## Bos taurus NEXN, Nexilin F-actin binding protein

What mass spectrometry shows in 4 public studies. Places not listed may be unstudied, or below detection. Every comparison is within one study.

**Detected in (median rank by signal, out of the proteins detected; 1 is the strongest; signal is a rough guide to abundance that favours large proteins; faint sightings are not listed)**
  MDBK cells (Bos taurus with Caprine alphaherpesvirus 1)	#340 of 3100 (1 study)
  MDBK cells	#360 of 3100 (1 study)
  granulosa cells	#470 of 4100 (1 study)
  myoblasts	#710 of 4800 (1 study)

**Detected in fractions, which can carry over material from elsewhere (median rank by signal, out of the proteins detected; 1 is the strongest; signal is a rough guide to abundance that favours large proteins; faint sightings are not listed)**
  lens cortex, soluble fraction	#71 of 710 (1 study)
  lens cortex, insoluble fraction	#340 of 1200 (1 study)

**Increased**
  primary bovine myoblast lines derived from skeletal muscle and expanded in culture; conventional differentiation medium vs undifferentiated myoblasts in myoblast medium: 3.9× (n=2)

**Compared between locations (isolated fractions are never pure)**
  soluble fraction of lens cortex fiber cells from bovine lenses; outer cortex region 2 vs inner cortex: 2× higher (n=4)